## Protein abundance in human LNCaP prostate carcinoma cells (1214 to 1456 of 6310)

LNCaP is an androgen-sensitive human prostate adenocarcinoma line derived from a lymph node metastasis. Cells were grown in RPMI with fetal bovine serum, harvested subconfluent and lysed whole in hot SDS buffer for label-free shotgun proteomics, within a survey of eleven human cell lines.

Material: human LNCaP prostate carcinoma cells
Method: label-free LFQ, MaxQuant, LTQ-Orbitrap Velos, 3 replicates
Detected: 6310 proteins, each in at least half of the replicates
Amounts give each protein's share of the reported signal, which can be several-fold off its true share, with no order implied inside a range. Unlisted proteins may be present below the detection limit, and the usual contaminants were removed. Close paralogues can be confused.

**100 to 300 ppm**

ABCD3
ABCF1
ACADS
ACAT2
ACOT9
ACP3
ACTN1
ACTR3
ADAM10
AHCYL1
AIFM2
AP1G1
AP1M1
APEH
APRT
ARMCX3
ARPC4
ASH2L
ASMTL
ASPH
ATP5ME
ATPAF1
AUH
BCKDHA
BCLAF1
BROX
BTF3L4
CANT1
CAPNS1
CAPZA1
CBR1
CCDC51
CCS
CD2AP
CDK5RAP3
CLIC1
CLPX
CLUH
CMC2
COASY
COG3
COG6
COPS5
COX20
COX5B
CPSF7
CRAT
CSTF1
CSTF2
CTPS2
CUL2
CUL4A
DDRGK1
DDX24
DHX29
DIS3
DLG1
DNAJC11
DNAJC13
DPP3
DR1
DRG1
EIF2S3/EIF2S3B
EIF4A2
EIF4E
ELOC
ENOPH1
EXD2
EZR
FAM120A
FAM91A1
FHIP2A
FN1
FNDC3A
FOXA1
FXR1
GALE
GALNT3
GBF1
GDF15
GET3
GFM2
GLG1
GMPPA
GNL1
GNL2
GNS
GPX4
GTPBP10
HCFC1
HEBP1
HMGN5
IMPA1
IPO7
IPO9
IRF2BPL
KIFBP
KLC1
KPNA1
LRPAP1
LRRC47
LSM2
LYAR
MACROD1
MAT2B
MEPCE
MLEC
MRE11
MRPL10
MRPL17
MRPL24
MRPL49
MRPS34
MSMO1
MYG1
NAGLU
NAPRT
NARS2
NBAS
NDUFA12
NDUFB4
NDUFS7
NEDD8
NIBAN2
NLE1
NMRAL1
NOC3L
NOMO2
NOP16
NOP2
NPLOC4
NUP85
OPLAH
PAK2
PDHX
PDK1
PDXK
PFAS
PFDN6
PGRMC2
PHPT1
PIN1
POFUT1
POLR2A
POLR3A
PPCS
PPIL1
PPME1
PPP1R12A
PPP5C
PRKACB
PRKAR1A
PRKAR2A
PRPF3
PRPF4
PRRC2A
PSIP1
PSMA2
PTPN11
PTPRF
PYCR3
RAC1
RAI14
RALY
RCN2
RER1
RP11-422P24.3-002
RPL10
RPL24
RPP30
RPS23
RRP9
RTN4
SART1
SCAMP3
SEC24B
SEC61A1
SEPHS1
SF1
SF3A2
SF3B4
SHMT1
SIN3A
SLC25A24
SLC33A1
SMARCA4
SMARCC1
SMARCC2
SMPDL3B
SMS
SNRPGP15/SNRPG
SPCS2
SPRYD4
SQOR
SRRM2
SRSF11
STT3B
SUMF2
SUPV3L1
TARS2
TBCA
TBCE
TBL2
TES
TFG
THOC3
TIMM9
TM9SF4
TMED5
TMED9
TMEM205
TMPO
TOR1AIP1
TPD52L2
TPP2
TRRAP
TRUB1
TSNAX
TTC19
TUBB2A
TUBG1
TYMP
UBA2
UBE2E3
UBE2K
UBE3A
UBR4
UBR5
UBXN6
UFSP2
UGT2B17/UGT2B15
UTP14A
UTP15
VPS13C
VPS29
VPS45
VTA1
WDR18
WDR36
WDR43
XPO7
YWHAB
ZNF326